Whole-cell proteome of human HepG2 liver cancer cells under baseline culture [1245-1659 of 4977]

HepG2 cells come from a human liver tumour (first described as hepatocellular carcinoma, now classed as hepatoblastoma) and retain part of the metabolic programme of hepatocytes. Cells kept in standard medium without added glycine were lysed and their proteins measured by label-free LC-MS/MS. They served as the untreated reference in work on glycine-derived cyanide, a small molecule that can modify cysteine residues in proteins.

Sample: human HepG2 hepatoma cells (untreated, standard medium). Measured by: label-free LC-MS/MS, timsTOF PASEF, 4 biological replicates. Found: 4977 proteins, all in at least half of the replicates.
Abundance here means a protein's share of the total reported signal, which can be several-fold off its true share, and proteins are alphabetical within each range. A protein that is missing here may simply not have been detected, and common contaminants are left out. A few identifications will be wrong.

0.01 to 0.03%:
* Very long-chain specific acyl-CoA dehydrogenase, mitochondrial (ACADVL) [P49748]
* Golgi resident protein GCP60 (ACBD3) [Q9H3P7]
* Acyl-coenzyme A thioesterase 13 (ACOT13) [Q9NPJ3]
* Medium-chain acyl-CoA ligase ACSF2, mitochondrial (ACSF2) [Q96CM8]
* Long-chain-fatty-acid--CoA ligase 5 (ACSL5) [Q9ULC5]
* Beta-centractin (ACTR1B) [P42025]
* Actin-related protein 5 (ACTR5) [Q9H9F9]
* Adenylate cyclase type 9 (ADCY9) [O60503]
* All-trans-retinol dehydrogenase [NAD(+)] ADH4 (ADH4) [P08319]
* Alcohol dehydrogenase 6 (ADH6) [P28332]
* Arf-GAP domain and FG repeat-containing protein 1 (AGFG1) [P52594]
* Methylmalonate-semialdehyde/malonate-semialdehyde dehydrogenase [acylating], mitochondrial (ALDH6A1) [Q02252]
* Aminomethyltransferase, mitochondrial (AMT) [P48728]
* AP-2 complex subunit beta (AP2B1) [P63010]
* AP-3 complex subunit delta-1 (AP3D1) [O14617]
* Rho GTPase-activating protein 1 (ARHGAP1) [Q07960]
* ADP-ribosylation factor-like protein 6-interacting protein 1 (ARL6IP1) [Q15041]
* Actin-related protein 2/3 complex subunit 5-like protein (ARPC5L) [Q9BPX5]
* Argininosuccinate lyase (ASL) [P04424]
* Asparagine synthetase [glutamine-hydrolyzing] (ASNS) [P08243]
* Isoaspartyl peptidase/L-asparaginase (ASRGL1) [Q7L266]
* Argininosuccinate synthase (ASS1) [P00966]
* ATPase family AAA domain-containing protein 3A (ATAD3A) [Q9NVI7]
* ATP synthase F(0) complex subunit k, mitochondrial (ATP5MK) [Q96IX5]
* ATP synthase peripheral stalk subunit F6, mitochondrial (ATP5PF) [P18859]
* V-type proton ATPase subunit E 1 (ATP6V1E1) [P36543]
* V-type proton ATPase subunit G 1 (ATP6V1G1) [O75348]
* Ataxin-10 (ATXN10) [Q9UBB4]
* BAG family molecular chaperone regulator 3 (BAG3) [O95817]
* Pre-mRNA-splicing factor SPF27 (BCAS2) [O75934]
* Bleomycin hydrolase (BLMH) [Q13867]
* Ribosome biogenesis protein BOP1 (BOP1) [Q14137]
* Mitotic checkpoint protein BUB3 (BUB3) [O43684]
* eIF5-mimic protein 1 (BZW2) [Q9Y6E2]
* Uncharacterized protein C2orf72 (C2orf72) [A6NCS6]
* Cell adhesion molecule 1 (CADM1) [Q9BY67]
* Adenylyl cyclase-associated protein 2 (CAP2) [P40123]
* Probable cysteine--tRNA ligase, mitochondrial (CARS2) [Q9HA77]
* Core-binding factor subunit beta (CBFB) [Q13951]
* Chromobox protein homolog 1 (CBX1) [P83916]
* Chromobox protein homolog 5 (CBX5) [P45973]
* CD2-associated protein (CD2AP) [Q9Y5K6]
* CD2 antigen cytoplasmic tail-binding protein 2 (CD2BP2) [O95400]
* Cell division cycle 5-like protein (CDC5L) [Q99459]
* Cadherin-2 (CDH2) [P19022]
* Cyclin-dependent kinase 6 (CDK6) [Q00534]
* CUGBP Elav-like family member 1 (CELF1) [Q92879]
* Calcium homeostasis endoplasmic reticulum protein (CHERP) [Q8IWX8]
* Cyclin-dependent kinases regulatory subunit 1 (CKS1B) [P61024]
* Methylosome subunit pICln (CLNS1A) [P54105]
* Clustered mitochondria protein homolog (CLUH) [O75153]
* Carboxymethylenebutenolidase homolog (CMBL) [Q96DG6]
* Bifunctional coenzyme A synthase (COASY) [Q13057]
* Procollagen galactosyltransferase 1 (COLGALT1) [Q8NBJ5]
* COP9 signalosome complex subunit 2 (COPS2) [P61201]
* Ubiquinone biosynthesis protein COQ9, mitochondrial (COQ9) [O75208]
* Cytochrome c oxidase subunit 6C (COX6C) [P09669]
* Serine/threonine-protein phosphatase CPPED1 (CPPED1) [Q9BRF8]
* Probable serine carboxypeptidase CPVL (CPVL) [Q9H3G5]
* Cysteine-rich protein 2 (CRIP2) [P52943]
* Cystatin-B (CSTB) [P04080]
* Cleavage stimulation factor subunit 2 (CSTF2) [P33240]
* cTAGE family member 15 (CTAGE15) [A4D2H0]
* Beta-catenin-like protein 1 (CTNNBL1) [Q8WYA6]
* CTP synthase 1 (CTPS1) [P17812]
* Dipeptidyl peptidase 1 (CTSC) [P53634]
* Coxsackievirus and adenovirus receptor (CXADR) [P78310]
* Sterol 26-hydroxylase, mitochondrial (CYP27A1) [Q02318]
* Lanosterol 14-alpha demethylase (CYP51A1) [Q16850]
* Small ribosomal subunit protein mS29 (DAP3) [P51398]
* m7GpppX diphosphatase (DCPS) [Q96C86]
* Dynactin subunit 1 (DCTN1) [Q14203]
* Protein DDI1 homolog 2 (DDI2) [Q5TDH0]
* ATP-dependent RNA helicase DDX39A (DDX39A) [O00148]
* 2,4-dienoyl-CoA reductase [(3E)-enoyl-CoA-producing], mitochondrial (DECR1) [Q16698]
* Density-regulated protein (DENR) [O43583]
* Dehydrogenase/reductase SDR family member 1 (DHRS1) [Q96LJ7]
* Diablo IAP-binding mitochondrial protein (DIABLO) [Q9NR28]
* Dihydrolipoyllysine-residue acetyltransferase component of pyruvate dehydrogenase complex, mitochondrial (DLAT) [P10515]
* DnaJ homolog subfamily C member 7 (DNAJC7) [Q99615]
* DnaJ homolog subfamily C member 9 (DNAJC9) [Q8WXX5]
* Dynamin-1-like protein (DNM1L) [O00429]
* Dipeptidyl peptidase 4 (DPP4) [P27487]
* Developmentally-regulated GTP-binding protein 1 (DRG1) [Q9Y295]
* Cytoplasmic dynein 1 intermediate chain 2 (DYNC1I2) [Q13409]
* Cytoplasmic dynein 1 light intermediate chain 1 (DYNC1LI1) [Q9Y6G9]
* Dynein light chain roadblock-type 1 (DYNLRB1) [Q9NP97]
* Enhancer of mRNA-decapping protein 4 (EDC4) [Q6P2E9]
* Peroxisomal bifunctional enzyme (EHHADH) [Q08426]
* Eukaryotic translation initiation factor 1 (EIF1) [P41567]
* Translation initiation factor eIF2B subunit alpha (EIF2B1) [Q14232]
* Eukaryotic translation initiation factor 4 gamma 2 (EIF4G2) [P78344]
* Engulfment and cell motility protein 2 (ELMO2) [Q96JJ3]
* Ribosomal RNA small subunit methyltransferase NEP1 (EMG1) [Q92979]
* Transcription and mRNA export factor ENY2 (ENY2) [Q9NPA8]
* Endoplasmic reticulum resident protein 44 (ERP44) [Q9BS26]
* ESF1 homolog (ESF1) [Q9H501]
* Exosome complex component RRP40 (EXOSC3) [Q9NQT5]
* Exosome complex component RRP41 (EXOSC4) [Q9NPD3]
* Exosome complex component MTR3 (EXOSC6) [Q5RKV6]
* Exosome complex component RRP43 (EXOSC8) [Q96B26]
* Protein NOXP20 (FAM114A1) [Q8IWE2]
* Protein FAM98B (FAM98B) [Q52LJ0]
* FERM, ARHGEF and pleckstrin domain-containing protein 1 (FARP1) [Q9Y4F1]
* Adrenodoxin, mitochondrial (FDX1) [P10109]
* Fermitin family homolog 1 (FERMT1) [Q9BQL6]
* Peptidyl-prolyl cis-trans isomerase FKBP2 (FKBP2) [P26885]
* Fructosamine-3-kinase (FN3K) [Q9H479]
* Ferritin light chain (FTL) [P02792]
* RNA-binding protein FXR1 (FXR1) [P51114]
* Lysosomal alpha-glucosidase (GAA) [P10253]
* Large ribosomal subunit protein mL64 (GADD45GIP1) [Q8TAE8]
* UDP-glucose 4-epimerase (GALE) [Q14376]
* Glutamine amidotransferase-like class 1 domain-containing protein 3, mitochondrial (GATD3) [P0DPI2]
* 1,4-alpha-glucan-branching enzyme (GBE1) [Q04446]
* Glutamate--cysteine ligase regulatory subunit (GCLM) [P48507]
* Gem-associated protein 5 (GEMIN5) [Q8TEQ6]
* Golgi to ER traffic protein 4 homolog (GET4) [Q7L5D6]
* Elongation factor G, mitochondrial (GFM1) [Q96RP9]
* Gamma-glutamylcyclotransferase (GGCT) [O75223]
* Glycerol kinase (GK) [P32189]
* Beta-galactosidase (GLB1) [P16278]
* GMP reductase 2 (GMPR2) [Q9P2T1]
* Guanine nucleotide-binding protein G(i) subunit alpha-2 (GNAI2) [P04899]
* Glucosamine 6-phosphate N-acetyltransferase (GNPNAT1) [Q96EK6]
* COP9 signalosome complex subunit 1 (GPS1) [Q13098]
* Glutathione S-transferase A1 (GSTA1) [P08263]
* Glutathione S-transferase kappa 1 (GSTK1) [Q9Y2Q3]
* General transcription factor IIF subunit 2 (GTF2F2) [P13984]
* General transcription factor II-I (GTF2I) [P78347]
* HBS1-like protein (HBS1L) [Q9Y450]
* Heme-binding protein 2 (HEBP2) [Q9Y5Z4]
* Hepatocyte growth factor-regulated tyrosine kinase substrate (HGS) [O14964]
* HIG1 domain family member 2A, mitochondrial (HIGD2A) [Q9BW72]
* HLA class I histocompatibility antigen, C alpha chain (HLA-C) [P10321]
* Porphobilinogen deaminase (HMBS) [P08397]
* High mobility group protein B3 (HMGB3) [O15347]
* Heme oxygenase 2 (HMOX2) [P30519]
* Heterogeneous nuclear ribonucleoprotein L-like (HNRNPLL) [Q8WVV9]
* Heterogeneous nuclear ribonucleoprotein U-like protein 2 (HNRNPUL2) [Q1KMD3]
* Hypoxanthine-guanine phosphoribosyltransferase (HPRT1) [P00492]
* Putative heat shock protein HSP 90-beta 4 (HSP90AB4P) [Q58FF6]
* Intercellular adhesion molecule 1 (ICAM1) [P05362]
* Insulin-degrading enzyme (IDE) [P14735]
* Inhibitor of nuclear factor kappa-B kinase-interacting protein (IKBIP) [Q70UQ0]
* 2-hydroxyacyl-CoA lyase 2 (ILVBL) [A1L0T0]
* Importin-7 (IPO7) [O95373]
* Interferon regulatory factor 2-binding protein 2 (IRF2BP2) [Q7Z5L9]
* Immunity-related GTPase family Q protein (IRGQ) [Q8WZA9]
* IST1 homolog (IST1) [P53990]
* Isovaleryl-CoA dehydrogenase, mitochondrial (IVD) [P26440]
* Kinesin-like protein KIF21A (KIF21A) [Q7Z4S6]
* Kynurenine--oxoglutarate transaminase 3 (KYAT3) [Q6YP21]
* Glutathione S-transferase LANCL1 (LANCL1) [O43813]
* Leucine--tRNA ligase, cytoplasmic (LARS1) [Q9P2J5]
* RNA polymerase-associated protein LEO1 (LEO1) [Q8WVC0]
* Vesicular integral-membrane protein VIP36 (LMAN2) [Q12907]
* Prelamin-A/C (LMNA) [P02545]
* Protein LSM14 homolog A (LSM14A) [Q8ND56]
* Protein LSM14 homolog B (LSM14B) [Q9BX40]
* U6 snRNA-associated Sm-like protein LSm3 (LSM3) [P62310]
* Luc7-like protein 3 (LUC7L3) [O95232]
* Leucine zipper transcription factor-like protein 1 (LZTFL1) [Q9NQ48]
* Microtubule-actin cross-linking factor 1, isoforms 1/2/3/4/5 (MACF1) [Q9UPN3]
* Melanoma-associated antigen D2 (MAGED2) [Q9UNF1]
* Microtubule-associated protein RP/EB family member 2 (MAPRE2) [Q15555]
* Methionine adenosyltransferase 2 subunit beta (MAT2B) [Q9NZL9]
* DNA replication licensing factor MCM7 (MCM7) [P33993]
* Mini-chromosome maintenance complex-binding protein (MCMBP) [Q9BTE3]
* Malignant T-cell-amplified sequence 1 (MCTS1) [Q9ULC4]
* Mediator of RNA polymerase II transcription subunit 12-like protein (MED12L) [Q86YW9]
* Multiple inositol polyphosphate phosphatase 1 (MINPP1) [Q9UNW1]
* MOB kinase activator 1B (MOB1B) [Q7L9L4]
* Helicase MOV-10 (MOV10) [Q9HCE1]
* Mannose-6-phosphate isomerase (MPI) [P34949]
* Large ribosomal subunit protein uL1m (MRPL1) [Q9BYD6]
* Large ribosomal subunit protein uL11m (MRPL11) [Q9Y3B7]
* Large ribosomal subunit protein uL15m (MRPL15) [Q9P015]
* Large ribosomal subunit protein mL39 (MRPL39) [Q9NYK5]
* Large ribosomal subunit protein uL4m (MRPL4) [Q9BYD3]
* Large ribosomal subunit protein mL45 (MRPL45) [Q9BRJ2]
* Large ribosomal subunit protein mL46 (MRPL46) [Q9H2W6]
* Large ribosomal subunit protein mL48 (MRPL48) [Q96GC5]
* Large ribosomal subunit protein mL49 (MRPL49) [Q13405]
* Large ribosomal subunit protein mL53 (MRPL53) [Q96EL3]
* Small ribosomal subunit protein uS17m (MRPS17) [Q9Y2R5]
* Small ribosomal subunit protein mS22 (MRPS22) [P82650]
* Small ribosomal subunit protein mS23 (MRPS23) [Q9Y3D9]
* Small ribosomal subunit protein bS1m (MRPS28) [Q9Y2Q9]
* Small ribosomal subunit protein mS31 (MRPS31) [Q92665]
* mRNA turnover protein 4 homolog (MRTO4) [Q9UKD2]
* DNA mismatch repair protein Msh2 (MSH2) [P43246]
* DNA mismatch repair protein Msh6 (MSH6) [P52701]
* RNA-binding protein Musashi homolog 2 (MSI2) [Q96DH6]
* Monofunctional C1-tetrahydrofolate synthase, mitochondrial (MTHFD1L) [Q6UB35]
* Mucin-16 (MUC16) [Q8WXI7]
* Mevalonate kinase (MVK) [Q03426]
* Unconventional myosin-Ib (MYO1B) [O43795]
* N-alpha-acetyltransferase 10 (NAA10) [P41227]
* Nuclear cap-binding protein subunit 1 (NCBP1) [Q09161]
* Neutral cholesterol ester hydrolase 1 (NCEH1) [Q6PIU2]
* BOS complex subunit NCLN (NCLN) [Q969V3]
* Protein NDRG2 (NDRG2) [Q9UN36]
* NADH dehydrogenase [ubiquinone] 1 alpha subcomplex subunit 13 (NDUFA13) [Q9P0J0]
* NADH dehydrogenase [ubiquinone] 1 alpha subcomplex subunit 2 (NDUFA2) [O43678]
* NADH dehydrogenase [ubiquinone] 1 alpha subcomplex subunit 6 (NDUFA6) [P56556]
* NADH dehydrogenase [ubiquinone] 1 alpha subcomplex subunit 9, mitochondrial (NDUFA9) [Q16795]
* NADH dehydrogenase [ubiquinone] 1 beta subcomplex subunit 4 (NDUFB4) [O95168]
* NADH dehydrogenase [ubiquinone] iron-sulfur protein 2, mitochondrial (NDUFS2) [O75306]
* NADH dehydrogenase [ubiquinone] iron-sulfur protein 8, mitochondrial (NDUFS8) [O00217]
* Negative elongation factor E (NELFE) [P18615]
* H/ACA ribonucleoprotein complex subunit 2 (NHP2) [Q9NX24]
* MKI67 FHA domain-interacting nucleolar phosphoprotein (NIFK) [Q9BYG3]
* NAD(P) transhydrogenase, mitochondrial (NNT) [Q13423]
* RNA-binding protein NOB1 (NOB1) [Q9ULX3]
* Nucleolar protein 56 (NOP56) [O00567]
* Sterol-4-alpha-carboxylate 3-dehydrogenase, decarboxylating (NSDHL) [Q15738]
* Vesicle-fusing ATPase (NSF) [P46459]
* N-terminal Xaa-Pro-Lys N-methyltransferase 1 (NTMT1) [Q9BV86]
* Nucleoporin NUP35 (NUP35) [Q8NFH5]
* Nuclear pore complex protein Nup50 (NUP50) [Q9UKX7]
* Nucleoporin p54 (NUP54) [Q7Z3B4]
* Nuclear pore complex protein Nup88 (NUP88) [Q99567]
* OCIA domain-containing protein 1 (OCIAD1) [Q9NX40]
* Prolyl 4-hydroxylase subunit alpha-2 (P4HA2) [O15460]
* Platelet-activating factor acetylhydrolase IB subunit beta (PAFAH1B1) [P43034]
* Protein mono-ADP-ribosyltransferase PARP4 (PARP4) [Q9UKK3]
* Poly(rC)-binding protein 3 (PCBP3) [P57721]
* Choline-phosphate cytidylyltransferase A (PCYT1A) [P49585]
* 28 kDa heat- and acid-stable phosphoprotein (PDAP1) [Q13442]
* Phosducin-like protein 3 (PDCL3) [Q9H2J4]
* 2',5'-phosphodiesterase 12 (PDE12) [Q6L8Q7]
* PDZ and LIM domain protein 5 (PDLIM5) [Q96HC4]
* PDZ domain-containing protein 2 (PDZD2) [O15018]
* Paternally-expressed gene 3 protein (PEG3) [Q9GZU2]
* Proline-, glutamic acid- and leucine-rich protein 1 (PELP1) [Q8IZL8]
* Prefoldin subunit 4 (PFDN4) [Q9NQP4]
* Glycerol-3-phosphate phosphatase (PGP) [A6NDG6]
* PHD finger protein 10 (PHF10) [Q8WUB8]
* Phytanoyl-CoA hydroxylase-interacting protein-like (PHYHIPL) [Q96FC7]
* Peroxisomal sarcosine oxidase (PIPOX) [Q9P0Z9]
* Plakophilin-4 (PKP4) [Q99569]
* Procollagen-lysine,2-oxoglutarate 5-dioxygenase 2 (PLOD2) [O00469]
* Plastin-1 (PLS1) [Q14651]
* Plexin-B2 (PLXNB2) [O15031]
* Mitochondrial-processing peptidase subunit beta (PMPCB) [O75439]
* Pinin (PNN) [Q9H307]
* RNA-binding protein PNO1 (PNO1) [Q9NRX1]
* Polyribonucleotide nucleotidyltransferase 1, mitochondrial (PNPT1) [Q8TCS8]
* GDP-fucose protein O-fucosyltransferase 1 (POFUT1) [Q9H488]
* Polymerase delta-interacting protein 2 (POLDIP2) [Q9Y2S7]
* Polymerase delta-interacting protein 3 (POLDIP3) [Q9BY77]
* DNA-directed RNA polymerases I and III subunit RPAC1 (POLR1C) [O15160]
* DNA-directed RNA polymerase I subunit RPA34 (POLR1G) [O15446]
* Amidophosphoribosyltransferase (PPAT) [Q06203]
* Peptidyl-prolyl cis-trans isomerase-like 3 (PPIL3) [Q9H2H8]
* Peptidyl-prolyl cis-trans isomerase-like 4 (PPIL4) [Q8WUA2]
* Protein phosphatase 1A (PPM1A) [P35813]
* Serine/threonine-protein phosphatase PP1-beta catalytic subunit (PPP1CB) [P62140]
* Polyglutamine-binding protein 1 (PQBP1) [O60828]
* Pre-mRNA-processing factor 6 (PRPF6) [O94906]
* Protein PRRC1 (PRRC1) [Q96M27]
* Peroxiredoxin-like 2A (PRXL2A) [Q9BRX8]
* 26S proteasome non-ATPase regulatory subunit 10 (PSMD10) [O75832]
* 26S proteasome non-ATPase regulatory subunit 5 (PSMD5) [Q16401]
* Proteasome assembly chaperone 1 (PSMG1) [O95456]
* Sulfhydryl oxidase 2 (QSOX2) [Q6ZRP7]
* Ras-related protein Rab-11B (RAB11B) [Q15907]
* Ras-related protein Rab-1B (RAB1B) [Q9H0U4]
* Ras-related protein Rab-6A (RAB6A) [P20340]
* Rab5 GDP/GTP exchange factor (RABGEF1) [Q9UJ41]
* mRNA export factor RAE1 (RAE1) [P78406]
* RNA-binding protein 12 (RBM12) [Q9NTZ6]
* RNA-binding protein 15 (RBM15) [Q96T37]
* RNA-binding protein 25 (RBM25) [P49756]
* Reticulocalbin-1 (RCN1) [Q15293]
* Radixin (RDX) [P35241]
* Oligoribonuclease, mitochondrial (REXO2) [Q9Y3B8]
* Rho-related GTP-binding protein RhoB (RHOB) [P62745]
* 2-iminobutanoate/2-iminopropanoate deaminase (RIDA) [P52758]
* Ribonuclease H2 subunit C (RNASEH2C) [Q8TDP1]
* E3 ubiquitin-protein ligase RNF114 (RNF114) [Q9Y508]
* E3 ubiquitin-protein ligase RNF213 (RNF213) [Q63HN8]
* Rho-associated protein kinase 2 (ROCK2) [O75116]
* Replication protein A 70 kDa DNA-binding subunit (RPA1) [P27694]
* Replication protein A 32 kDa subunit (RPA2) [P15927]
* Large ribosomal subunit protein eL33 (RPL35A) [P18077]
* RRP12-like protein (RRP12) [Q5JTH9]
* Remodeling and spacing factor 1 (RSF1) [Q96T23]
* Ras suppressor protein 1 (RSU1) [Q15404]
* Protein S100-P (S100P) [P25815]
* Histone deacetylase complex subunit SAP18 (SAP18) [O00422]
* Sarcosine dehydrogenase, mitochondrial (SARDH) [Q9UL12]
* Serine--tRNA ligase, mitochondrial (SARS2) [Q9NP81]
* Spliceosome associated factor 3, U4/U6 recycling protein (SART3) [Q15020]
* Thialysine N-epsilon-acetyltransferase (SAT2) [Q96F10]
* Ribosome maturation protein SBDS (SBDS) [Q9Y3A5]
* Secretory carrier-associated membrane protein 2 (SCAMP2) [O15127]
* Secretory carrier-associated membrane protein 3 (SCAMP3) [O14828]
* Saccharopine dehydrogenase-like oxidoreductase (SCCPDH) [Q8NBX0]
* Protein SCO1 homolog, mitochondrial (SCO1) [O75880]
* Stromal cell-derived factor 2 (SDF2) [Q99470]
* Protein transport protein Sec16A (SEC16A) [O15027]
* SEC23-interacting protein (SEC23IP) [Q9Y6Y8]
* Protein transport protein Sec24D (SEC24D) [O94855]
* Septin-11 (SEPTIN11) [Q9NVA2]
* Septin-7 (SEPTIN7) [Q16181]
* Sideroflexin-1 (SFXN1) [Q9H9B4]
* SH3 domain-binding glutamic acid-rich-like protein 3 (SH3BGRL3) [Q9H299]
* Sedoheptulokinase (SHPK) [Q9UHJ6]
* Superkiller complex protein 8 (SKIC8) [Q9GZS3]
* ADP/ATP translocase 3 (SLC25A6) [P12236]
* Kanadaptin (SLC4A1AP) [Q9BWU0]
* Structural maintenance of chromosomes protein 2 (SMC2) [O95347]
* WD40 repeat-containing protein SMU1 (SMU1) [Q2TAY7]
* Protein-lysine N-trimethyltransferase SMYD5 (SMYD5) [Q6GMV2]
* Synaptosomal-associated protein 23 (SNAP23) [O00161]
* U1 small nuclear ribonucleoprotein C (SNRPC) [P09234]
* Small nuclear ribonucleoprotein F (SNRPF) [P62306]
* SNW domain-containing protein 1 (SNW1) [Q13573]
* Sorting nexin-2 (SNX2) [O60749]
* C-Jun-amino-terminal kinase-interacting protein 4 (SPAG9) [O60271]
* SRSF protein kinase 1 (SRPK1) [Q96SB4]
* Serine/arginine-rich splicing factor 5 (SRSF5) [Q13243]
* Sulfiredoxin-1 (SRXN1) [Q9BYN0]
* Signal transducing adapter molecule 1 (STAM) [Q92783]
* StAR-related lipid transfer protein 9 (STARD9) [Q9P2P6]
* Signal transducer and activator of transcription 1-alpha/beta (STAT1) [P42224]
* Signal transducer and activator of transcription 3 (STAT3) [P40763]
* Striatin-3 (STRN3) [Q13033]
* Syntaxin-12 (STX12) [Q86Y82]
* Syntaxin-7 (STX7) [O15400]
* Syntaxin-binding protein 3 (STXBP3) [O00186]
* Succinate--CoA ligase [ADP-forming] subunit beta, mitochondrial (SUCLA2) [Q9P2R7]
* Synapse-associated protein 1 (SYAP1) [Q96A49]
* Nesprin-1 (SYNE1) [Q8NF91]
* Transforming acidic coiled-coil-containing protein 3 (TACC3) [Q9Y6A5]
* Tax1-binding protein 3 (TAX1BP3) [O14907]
* TBC1 domain family member 13 (TBC1D13) [Q9NVG8]
* Transducin beta-like protein 2 (TBL2) [Q9Y4P3]
* THUMP domain-containing protein 1 (THUMPD1) [Q9NXG2]
* Cytotoxic granule associated RNA binding protein TIA1 (TIA1) [P31483]
* Nucleolysin TIAR (TIAL1) [Q01085]
* Fructose-2,6-bisphosphatase TIGAR (TIGAR) [Q9NQ88]
* Mitochondrial import inner membrane translocase subunit TIM44 (TIMM44) [O43615]
* Mitochondrial import inner membrane translocase subunit TIM50 (TIMM50) [Q3ZCQ8]
* Tight junction protein 1 (TJP1) [Q07157]
* Thymidine kinase, cytosolic (TK1) [P04183]
* Transmembrane protein 214 (TMEM214) [Q6NUQ4]
* Thiol S-methyltransferase TMT1A (TMT1A) [Q9H8H3]
* Thioredoxin-related transmembrane protein 2 (TMX2) [Q9Y320]
* Toll-interacting protein (TOLLIP) [Q9H0E2]
* Target of Myb1 membrane trafficking protein (TOM1) [O60784]
* Mitochondrial import receptor subunit TOM40 homolog (TOMM40) [O96008]
* Tripeptidyl-peptidase 2 (TPP2) [P29144]
* Elongation factor Ts, mitochondrial (TSFM) [P43897]
* Tetratricopeptide repeat protein 38 (TTC38) [Q5R3I4]
* Titin (TTN) [Q8WZ42]
* Tubulin alpha chain-like 3 (TUBAL3) [A6NHL2]
* Thymidylate synthase (TYMS) [P04818]
* (E3-independent) E2 ubiquitin-conjugating enzyme (UBE2O) [Q9C0C9]
* UBX domain-containing protein 4 (UBXN4) [Q92575]
* Ubiquitin carboxyl-terminal hydrolase isozyme L5 (UCHL5) [Q9Y5K5]
* Ubiquitin recognition factor in ER-associated degradation protein 1 (UFD1) [Q92890]
* Regulator of nonsense transcripts 1 (UPF1) [Q92900]
* Cytochrome b-c1 complex subunit Rieske, mitochondrial (UQCRFS1) [P47985]
* Ubiquitin carboxyl-terminal hydrolase 39 (USP39) [Q53GS9]
* Utrophin (UTRN) [P46939]
* Prefoldin subunit 3 (VBP1) [P61758]
* Vacuolar protein sorting-associated protein 26A (VPS26A) [O75436]
* Vacuolar protein sorting-associated protein 4B (VPS4B) [O75351]
* WD repeat-containing protein 5 (WDR5) [P61964]
* Serine/threonine-protein kinase WNK1 (WNK1) [Q9H4A3]
* Exportin-5 (XPO5) [Q9HAV4]
* Zinc finger CCHC domain-containing protein 3 (ZCCHC3) [Q9NUD5]
* CAAX prenyl protease 1 homolog (ZMPSTE24) [O75844]

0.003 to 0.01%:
* APOBEC1 complementation factor (A1CF) [Q9NQ94]
* Angio-associated migratory cell protein (AAMP) [Q13685]
* Abl interactor 1 (ABI1) [Q8IZP0]
* Adipose-secreted signaling protein (ADISSP) [Q9GZN8]
* ADP-ribosylation factor GTPase-activating protein 2 (ARFGAP2) [Q8N6H7]
* ADP-ribosylation factor-like protein 1 (ARL1) [P40616]
* Actin-related protein 2/3 complex subunit 1A (ARPC1A) [Q92747]
* V-type proton ATPase subunit C 1 (ATP6V1C1) [P21283]
* Cyclin-dependent kinases regulatory subunit 2 (CKS2) [P33552]
* Protein canopy homolog 3 (CNPY3) [Q9BT09]
* Catenin alpha-1 (CTNNA1) [P35221]
* Probable ATP-dependent RNA helicase DDX46 (DDX46) [Q7L014]
* ATP-dependent RNA helicase DHX30 (DHX30) [Q7L2E3]
* Translation initiation factor eIF2B subunit beta (EIF2B2) [P49770]
* Elongin-B (ELOB) [Q15370]
* Oxaloacetate tautomerase FAHD1, mitochondrial (FAHD1) [Q6P587]
* Polypeptide N-acetylgalactosaminyltransferase 2 (GALNT2) [Q10471]
* Guanine nucleotide-binding protein-like 3 (GNL3) [Q9BVP2]
* Beta-hexosaminidase subunit beta (HEXB) [P07686]
* Ketohexokinase (KHK) [P50053]
* Laminin subunit beta-1 (LAMB1) [P07942]
* Protein LZIC (LZIC) [Q8WZA0]
* Malectin (MLEC) [Q14165]
* Large ribosomal subunit protein uL13m (MRPL13) [Q9BYD1]
* NADH dehydrogenase [ubiquinone] iron-sulfur protein 4, mitochondrial (NDUFS4) [O43181]
* NIF3-like protein 1 (NIF3L1) [Q9GZT8]
* Prolyl 3-hydroxylase 1 (P3H1) [Q32P28]
* Pericentriolar material 1 protein (PCM1) [Q15154]
* Programmed cell death protein 10 (PDCD10) [Q9BUL8]
* Inorganic pyrophosphatase 2, mitochondrial (PPA2) [Q9H2U2]
* Ras-related protein Rab-21 (RAB21) [Q9UL25]
* Rho-related GTP-binding protein RhoC (RHOC) [P08134]
* SAP30-binding protein (SAP30BP) [Q9UHR5]
* SNARE-associated protein Snapin (SNAPIN) [O95295]
* TBC1 domain family member 15 (TBC1D15) [Q8TC07]
* Treacle protein (TCOF1) [Q13428]
* Ubiquitin-conjugating enzyme E2 G1 (UBE2G1) [P62253]
* Ubiquinol-cytochrome c reductase complex assembly factor 2 (UQCC2) [Q9BRT2]
* Ubiquitin carboxyl-terminal hydrolase 16 (USP16) [Q9Y5T5]